Title: ppiC-II – Peptidyl-prolyl cis-trans isomerase C (Rotamase C) in Pseudomonas putida

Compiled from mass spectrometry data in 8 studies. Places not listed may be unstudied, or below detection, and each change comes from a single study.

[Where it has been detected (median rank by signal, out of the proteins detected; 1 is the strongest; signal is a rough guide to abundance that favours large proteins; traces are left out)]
  cultured cells	no. 270 of 2100 (8 studies, middle half 220 to 440)

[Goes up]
  30 mM NaF vs no NaF in PP_3125 deletion [Pseudomonas putida KT2440 cells in early exponential growth]: 2× (n=3)

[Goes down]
  p-coumarate added to D-alanine and L-malate vs D-alanine and L-malate alone [engineered Pseudomonas putida KT2440 strain grown in M9 minimal medium]: 1.9× (n=3)
  CRISPRi PP_0368+PP_0528+PP_0812 vs control strain [Pseudomonas putida KT2440 CRISPRi strains engineered for isoprenol production]: 1.9× (n=3)
  CRISPRi PP_0368+PP_0751+PP_0812+PP_0815 vs control strain [Pseudomonas putida KT2440 CRISPRi strains engineered for isoprenol production]: 1.7× (n=3)
  CRISPRi PP_0368+PP_0751+PP_0812 vs control strain [Pseudomonas putida KT2440 CRISPRi strains engineered for isoprenol production]: 2× (n=3)
  CRISPRi PP_0368+PP_0751+PP_0813 vs control strain [Pseudomonas putida KT2440 CRISPRi strains engineered for isoprenol production]: 1.7× (n=3); this study has 6 more such comparisons